== grpE (Protein GrpE) in Zymomonas mobilis ==

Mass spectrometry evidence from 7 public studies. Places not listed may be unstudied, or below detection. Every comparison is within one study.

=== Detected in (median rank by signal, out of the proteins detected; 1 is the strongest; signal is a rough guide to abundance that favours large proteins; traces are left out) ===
- cultured cells — #150 of 1500 (7 studies, 94 to 220)

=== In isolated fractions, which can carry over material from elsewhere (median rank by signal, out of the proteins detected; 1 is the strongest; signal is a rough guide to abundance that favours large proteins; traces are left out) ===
- cultured cells, culture medium — #260 of 1200 (1 study)

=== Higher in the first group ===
- 0.6 M ethanol vs untreated minimal medium [Zymomonas mobilis ZM4 cultures grown anaerobically]: 1.6× (n=3)
- 0.8 M ethanol vs untreated minimal medium [Zymomonas mobilis ZM4 cultures grown anaerobically]: 1.9× (n=3)
- 0.1 M isobutanol vs untreated minimal medium [Zymomonas mobilis ZM4 cultures grown anaerobically]: 1.6× (n=4)
- 0.15 M isobutanol vs untreated minimal medium [Zymomonas mobilis ZM4 cultures grown anaerobically]: 2.2× (n=4)